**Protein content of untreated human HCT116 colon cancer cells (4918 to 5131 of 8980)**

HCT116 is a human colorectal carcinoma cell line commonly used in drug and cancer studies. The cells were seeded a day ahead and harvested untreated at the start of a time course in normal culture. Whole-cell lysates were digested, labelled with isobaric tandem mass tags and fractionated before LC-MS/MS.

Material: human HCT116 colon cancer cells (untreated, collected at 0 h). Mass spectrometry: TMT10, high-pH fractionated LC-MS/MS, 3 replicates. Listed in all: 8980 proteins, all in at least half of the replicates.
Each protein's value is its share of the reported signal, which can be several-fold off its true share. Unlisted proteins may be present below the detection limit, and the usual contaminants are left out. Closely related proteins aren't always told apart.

| Rank | Symbol | Protein | Amount (ppm) |
| --- | --- | --- | --- |
| 4918 | CCDC88A | Girdin | 22 |
| 4919 | AP1S3 | AP-1 complex subunit sigma-3 | 22 |
| 4920 | TBC1D2B | TBC1 domain family member 2B | 22 |
| 4921 | COMMD2 | COMM domain-containing protein 2 | 22 |
| 4922 | TMEM30A | Cell cycle control protein 50A | 22 |
| 4923 | ANKRD27 | Ankyrin repeat domain-containing protein 27 | 22 |
| 4924 | ATP13A2 | Polyamine-transporting ATPase 13A2 | 22 |
| 4925 | RNASEL | 2-5A-dependent ribonuclease | 22 |
| 4926 | QPCTL | Glutaminyl-peptide cyclotransferase-like protein | 22 |
| 4927 | SPG11 | Spatacsin | 21 |
| 4928 | ARHGAP26 | Rho GTPase-activating protein 26 | 21 |
| 4929 | CENPC | Centromere protein C | 21 |
| 4930 | PARP12 | Protein mono-ADP-ribosyltransferase PARP12 | 21 |
| 4931 | LHPP | Phospholysine phosphohistidine inorganic pyrophosphate phosphatase | 21 |
| 4932 | JMY | Junction-mediating and -regulatory protein | 21 |
| 4933 | LMAN2L | VIP36-like protein | 21 |
| 4934 | AFF4 | AF4/FMR2 family member 4 | 21 |
| 4935 | DSTYK | Dual serine/threonine and tyrosine protein kinase | 21 |
| 4936 | KIAA2013 | Uncharacterized protein KIAA2013 | 21 |
| 4937 | EBAG9 | Receptor-binding cancer antigen expressed on SiSo cells | 21 |
| 4938 | CALCOCO1 | Calcium-binding and coiled-coil domain-containing protein 1 | 21 |
| 4939 | MED27 | Mediator of RNA polymerase II transcription subunit 27 | 21 |
| 4940 | ALG6 | Dolichyl pyrophosphate Man9GlcNAc2 alpha-1,3-glucosyltransferase | 21 |
| 4941 | VKORC1L1 | Vitamin K epoxide reductase complex subunit 1-like protein 1 | 21 |
| 4942 | TSPAN14 | Tetraspanin-14 | 21 |
| 4943 | HABP4 | Intracellular hyaluronan-binding protein 4 | 21 |
| 4944 | IFRD2 | Interferon-related developmental regulator 2 | 21 |
| 4945 | INSR | Insulin receptor | 21 |
| 4946 | ZBTB21 | Zinc finger and BTB domain-containing protein 21 | 21 |
| 4947 | RMC1 | Regulator of MON1-CCZ1 complex | 21 |
| 4948 | SP3 | Transcription factor Sp3 | 21 |
| 4949 | MRPL51 | Large ribosomal subunit protein mL51 | 21 |
| 4950 | LGALSL | Galectin-related protein | 21 |
| 4951 | HMG20A | High mobility group protein 20A | 21 |
| 4952 | WDR13 | WD repeat-containing protein 13 | 21 |
| 4953 | OXNAD1 | Oxidoreductase NAD-binding domain-containing protein 1 | 21 |
| 4954 | NKIRAS1 | NF-kappa-B inhibitor-interacting Ras-like protein 1 | 21 |
| 4955 | MARCHF5 | E3 ubiquitin-protein ligase MARCHF5 | 21 |
| 4956 | PSMG3 | Proteasome assembly chaperone 3 | 21 |
| 4957 | MED13 | Mediator of RNA polymerase II transcription subunit 13 | 21 |
| 4958 | BECN1 | Beclin-1 | 21 |
| 4959 | DNAJC15 | DnaJ homolog subfamily C member 15 | 21 |
| 4960 | TVP23C/TVP23B | Golgi apparatus membrane protein TVP23 homolog C | 21 |
| 4961 | RAB9A | Ras-related protein Rab-9A | 21 |
| 4962 | LPCAT4 | Lysophospholipid acyltransferase LPCAT4 | 21 |
| 4963 | SIPA1L3 | Signal-induced proliferation-associated 1-like protein 3 | 21 |
| 4964 | EAPP | E2F-associated phosphoprotein | 21 |
| 4965 | SREBF1 | Sterol regulatory element-binding protein 1 | 21 |
| 4966 | ZNF106 | Zinc finger protein 106 | 21 |
| 4967 | SELENOT | Thioredoxin reductase-like selenoprotein T | 21 |
| 4968 | RAMAC | RNA guanine-N7 methyltransferase activating subunit | 21 |
| 4969 | PHF10 | PHD finger protein 10 | 21 |
| 4970 | ARPIN | Arpin | 21 |
| 4971 | RNF113A | E3 ubiquitin-protein ligase RNF113A | 21 |
| 4972 | KCTD10 | BTB/POZ domain-containing adapter for CUL3-mediated RhoA degradation protein 3 | 21 |
| 4973 | RAD51AP1 | RAD51-associated protein 1 | 21 |
| 4974 | RASSF8 | Ras association domain-containing protein 8 | 21 |
| 4975 | ZNF830 | Zinc finger protein 830 | 21 |
| 4976 | DVL1/DVL1P1 | Segment polarity protein dishevelled homolog DVL-1 | 21 |
| 4977 | SATB2 | DNA-binding protein SATB2 | 21 |
| 4978 | NRF1 | Nuclear respiratory factor 1 | 21 |
| 4979 | GLCE | D-glucuronyl C5-epimerase | 21 |
| 4980 | CNOT6 | CCR4-NOT transcription complex subunit 6 | 21 |
| 4981 | SIL1 | Nucleotide exchange factor SIL1 | 21 |
| 4982 | C11orf54 | Ester hydrolase C11orf54 | 21 |
| 4983 | DCP1B | mRNA-decapping enzyme 1B | 21 |
| 4984 | TCF3 | Transcription factor E2-alpha | 21 |
| 4985 | NR2C2 | Nuclear receptor subfamily 2 group C member 2 | 21 |
| 4986 | RDH10 | Retinol dehydrogenase 10 | 21 |
| 4987 | ENPP4 | Bis(5'-adenosyl)-triphosphatase ENPP4 | 21 |
| 4988 | PRKACB | cAMP-dependent protein kinase catalytic subunit beta | 21 |
| 4989 | TYMP | Thymidine phosphorylase | 21 |
| 4990 | ANO10 | Anoctamin-10 | 21 |
| 4991 | ASPM | Abnormal spindle-like microcephaly-associated protein | 21 |
| 4992 | DKK1 | Dickkopf-related protein 1 | 21 |
| 4993 | TRIM21 | E3 ubiquitin-protein ligase TRIM21 | 21 |
| 4994 | CENPQ | Centromere protein Q | 21 |
| 4995 | FAM111B | Serine protease FAM111B | 21 |
| 4996 | CFAP36 | Cilia- and flagella-associated protein 36 | 21 |
| 4997 | LRRK2 | Leucine-rich repeat serine/threonine-protein kinase 2 | 21 |
| 4998 | CCN2 | CCN family member 2 | 21 |
| 4999 | AFAP1 | Actin filament-associated protein 1 | 21 |
| 5000 | RBM33 | RNA-binding protein 33 | 21 |
| 5001 | NR2F6 | Nuclear receptor subfamily 2 group F member 6 | 21 |
| 5002 | TDG | G/T mismatch-specific thymine DNA glycosylase | 20 |
| 5003 | ERBB2 | Receptor tyrosine-protein kinase erbB-2 | 20 |
| 5004 | TMED8 | Protein TMED8 | 20 |
| 5005 | CHEK2 | Serine/threonine-protein kinase Chk2 | 20 |
| 5006 | MTM1 | Myotubularin | 20 |
| 5007 | COMMD10 | COMM domain-containing protein 10 | 20 |
| 5008 | TMEM167B | Protein kish-B | 20 |
| 5009 | PRR14L | Protein PRR14L | 20 |
| 5010 | ATP5MK | ATP synthase F(0) complex subunit k, mitochondrial | 20 |
| 5011 | WDFY3 | WD repeat and FYVE domain-containing protein 3 | 20 |
| 5012 | TAF10 | Transcription initiation factor TFIID subunit 10 | 20 |
| 5013 | AAK1 | AP2-associated protein kinase 1 | 20 |
| 5014 | EMSY | BRCA2-interacting transcriptional repressor EMSY | 20 |
| 5015 | PLEKHF2 | Pleckstrin homology domain-containing family F member 2 | 20 |
| 5016 | ERCC5 | DNA excision repair protein ERCC-5 | 20 |
| 5017 | MICU2 | Calcium uptake protein 2, mitochondrial | 20 |
| 5018 | MEAK7 | MTOR-associated protein MEAK7 | 20 |
| 5019 | DDX3Y | ATP-dependent RNA helicase DDX3Y | 20 |
| 5020 | STMN3 | Stathmin-3 | 20 |
| 5021 | GEMIN7 | Gem-associated protein 7 | 20 |
| 5022 | TIFA | TRAF-interacting protein with FHA domain-containing protein A | 20 |
| 5023 | SLC39A6 | Zinc transporter ZIP6 | 20 |
| 5024 | BRCA1 | Breast cancer type 1 susceptibility protein | 20 |
| 5025 | GALM | Galactose mutarotase | 20 |
| 5026 | DPCD | Protein DPCD | 20 |
| 5027 | FAS | Tumor necrosis factor receptor superfamily member 6 | 20 |
| 5028 | ZMYM2 | Zinc finger MYM-type protein 2 | 20 |
| 5029 | KATNAL1 | Katanin p60 ATPase-containing subunit A-like 1 | 20 |
| 5030 | CDK16 | Cyclin-dependent kinase 16 | 20 |
| 5031 | NQO2 | Ribosyldihydronicotinamide dehydrogenase [quinone] | 20 |
| 5032 | TAOK3 | Serine/threonine-protein kinase TAO3 | 20 |
| 5033 | AFG1L | AFG1-like ATPase | 20 |
| 5034 | POU2F1 | POU domain, class 2, transcription factor 1 | 20 |
| 5035 | CYB5R4 | Cytochrome b5 reductase 4 | 20 |
| 5036 | APOBEC3C | DNA dC->dU-editing enzyme APOBEC-3C | 20 |
| 5037 | RC3H1 | Roquin-1 | 20 |
| 5038 | ALG11 | GDP-Man:Man(3)GlcNAc(2)-PP-Dol alpha-1,2-mannosyltransferase | 20 |
| 5039 | HMOX1 | Heme oxygenase 1 | 20 |
| 5040 | DAAM1 | Disheveled-associated activator of morphogenesis 1 | 20 |
| 5041 | NCK2 | Cytoplasmic protein NCK2 | 20 |
| 5042 | KIF18A | Kinesin-like protein KIF18A | 20 |
| 5043 | HS1BP3 | HCLS1-binding protein 3 | 20 |
| 5044 | CBX2 | Chromobox protein homolog 2 | 20 |
| 5045 | NAGA | Alpha-N-acetylgalactosaminidase | 20 |
| 5046 | JADE3 | Protein Jade-3 | 20 |
| 5047 | SPRY4 | Protein sprouty homolog 4 | 20 |
| 5048 | MTMR12 | Myotubularin-related protein 12 | 20 |
| 5049 | GINS1 | DNA replication complex GINS protein PSF1 | 20 |
| 5050 | CHD9 | Chromodomain-helicase-DNA-binding protein 9 | 20 |
| 5051 | TAF1C | TATA box-binding protein-associated factor RNA polymerase I subunit C | 20 |
| 5052 | SMAD5 | Mothers against decapentaplegic homolog 5 | 20 |
| 5053 | KYAT1 | Kynurenine--oxoglutarate transaminase 1 | 20 |
| 5054 | ZNF507 | Zinc finger protein 507 | 20 |
| 5055 | NDRG2 | Protein NDRG2 | 20 |
| 5056 | BICD1 | Protein bicaudal D homolog 1 | 20 |
| 5057 | KIF16B | Kinesin-like protein KIF16B | 20 |
| 5058 | AKT1S1 | Proline-rich AKT1 substrate 1 | 20 |
| 5059 | MAU2 | MAU2 chromatid cohesion factor homolog | 20 |
| 5060 | PIGU | GPI-anchor transamidase component PIGU | 20 |
| 5061 | NBEAL2 | Neurobeachin-like protein 2 | 20 |
| 5062 | C18orf32 | UPF0729 protein C18orf32 | 20 |
| 5063 | LRIF1 | Ligand-dependent nuclear receptor-interacting factor 1 | 20 |
| 5064 | PCTP | Phosphatidylcholine transfer protein | 20 |
| 5065 | LENG8 | Leukocyte receptor cluster member 8 | 20 |
| 5066 | GPCPD1 | Glycerophosphocholine phosphodiesterase GPCPD1 | 20 |
| 5067 | TCAF2 | TRPM8 channel-associated factor 2 | 20 |
| 5068 | MSRA | Mitochondrial peptide methionine sulfoxide reductase | 20 |
| 5069 | C5orf24 | UPF0461 protein C5orf24 | 20 |
| 5070 | PUS7L | Pseudouridylate synthase PUS7L | 20 |
| 5071 | RALBP1 | RalA-binding protein 1 | 20 |
| 5072 | PMS2 | Mismatch repair endonuclease PMS2 | 20 |
| 5073 | MOB4 | MOB-like protein phocein | 20 |
| 5074 | GZF1 | GDNF-inducible zinc finger protein 1 | 20 |
| 5075 | HIRA | Protein HIRA | 20 |
| 5076 | STX10 | Syntaxin-10 | 20 |
| 5077 | PUS3 | tRNA pseudouridine(38/39) synthase | 20 |
| 5078 | IRAK4 | Interleukin-1 receptor-associated kinase 4 | 20 |
| 5079 | GSDME | Gasdermin-E | 20 |
| 5080 | POGLUT1 | Protein O-glucosyltransferase 1 | 20 |
| 5081 | PARD6B | Partitioning defective 6 homolog beta | 20 |
| 5082 | ZDHHC5 | Palmitoyltransferase ZDHHC5 | 20 |
| 5083 | AEBP2 | Zinc finger protein AEBP2 | 20 |
| 5084 | CD81 | CD81 antigen | 20 |
| 5085 | POC5 | Centrosomal protein POC5 | 20 |
| 5086 | UBXN6 | UBX domain-containing protein 6 | 20 |
| 5087 | MEAF6 | Chromatin modification-related protein MEAF6 | 20 |
| 5088 | ARMH3 | Armadillo-like helical domain-containing protein 3 | 19 |
| 5089 | UAP1L1 | UDP-N-acetylhexosamine pyrophosphorylase-like protein 1 | 19 |
| 5090 | TYW3 | tRNA wybutosine-synthesizing protein 3 homolog | 19 |
| 5091 | PTPMT1 | Phosphatidylglycerophosphatase and protein-tyrosine phosphatase 1 | 19 |
| 5092 | TP53I3 | Quinone oxidoreductase PIG3 | 19 |
| 5093 | DUSP9 | Dual specificity protein phosphatase 9 | 19 |
| 5094 | FHL3 | Four and a half LIM domains protein 3 | 19 |
| 5095 | MAGEC2 | Melanoma-associated antigen C2 | 19 |
| 5096 | VPS37A | Vacuolar protein sorting-associated protein 37A | 19 |
| 5097 | SGO2 | Shugoshin 2 | 19 |
| 5098 | CENPB | Major centromere autoantigen B | 19 |
| 5099 | ALKBH2 | DNA oxidative demethylase ALKBH2 | 19 |
| 5100 | DCBLD1 | Discoidin, CUB and LCCL domain-containing protein 1 | 19 |
| 5101 | NAXD | ATP-dependent (S)-NAD(P)H-hydrate dehydratase | 19 |
| 5102 | PAM | Peptidyl-glycine alpha-amidating monooxygenase | 19 |
| 5103 | CA13 | Carbonic anhydrase 13 | 19 |
| 5104 | CEP43 | Centrosomal protein 43 | 19 |
| 5105 | MIEN1 | Migration and invasion enhancer 1 | 19 |
| 5106 | TMEM263 | Transmembrane protein 263 | 19 |
| 5107 | IBA57 | Iron-sulfur cluster assembly factor IBA57, mitochondrial | 19 |
| 5108 | NEU1 | Sialidase-1 | 19 |
| 5109 | ACP2 | Lysosomal acid phosphatase | 19 |
| 5110 | SUPT4H1 | Transcription elongation factor SPT4 | 19 |
| 5111 | CDA | Cytidine deaminase | 19 |
| 5112 | RIMOC1 | RAB7A-interacting MON1-CCZ1 complex subunit 1 | 19 |
| 5113 | POLE2 | DNA polymerase epsilon subunit 2 | 19 |
| 5114 | M0QYT0 | RRM domain-containing protein | 19 |
| 5115 | LIMCH1 | LIM and calponin homology domains-containing protein 1 | 19 |
| 5116 | PAFAH2 | Platelet-activating factor acetylhydrolase 2, cytoplasmic | 19 |
| 5117 | RRAS2 | Ras-related protein R-Ras2 | 19 |
| 5118 | ZNF385A | Zinc finger protein 385A | 19 |
| 5119 | GPSM1 | G-protein-signaling modulator 1 | 19 |
| 5120 | PCGF6 | Polycomb group RING finger protein 6 | 19 |
| 5121 | MIS18BP1 | Mis18-binding protein 1 | 19 |
| 5122 | UBAC2 | Ubiquitin-associated domain-containing protein 2 | 19 |
| 5123 | ALAD | Delta-aminolevulinic acid dehydratase | 19 |
| 5124 | KIF18B | Kinesin-like protein KIF18B | 19 |
| 5125 | USP1 | Ubiquitin carboxyl-terminal hydrolase 1 | 19 |
| 5126 | RAD17 | Cell cycle checkpoint protein RAD17 | 19 |
| 5127 | FBH1 | F-box DNA helicase 1 | 19 |
| 5128 | CLEC3B | Tetranectin | 19 |
| 5129 | VAT1L | Synaptic vesicle membrane protein VAT-1 homolog-like | 19 |
| 5130 | VPS13D | Intermembrane lipid transfer protein VPS13D | 19 |
| 5131 | CTU1 | Cytoplasmic tRNA 2-thiolation protein 1 | 19 |